Macaca fascicularis STRN, Striatin

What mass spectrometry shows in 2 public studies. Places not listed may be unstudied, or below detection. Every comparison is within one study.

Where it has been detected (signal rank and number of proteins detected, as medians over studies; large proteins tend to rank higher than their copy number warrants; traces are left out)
* cerebral cortex | no. 1600 of 5300 (1 study)
* spinal cord | no. 2200 of 5200 (1 study)

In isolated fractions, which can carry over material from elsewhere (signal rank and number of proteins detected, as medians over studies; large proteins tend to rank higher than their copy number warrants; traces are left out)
* cerebral cortex, synaptosomes | no. 1200 of 7900 (1 study)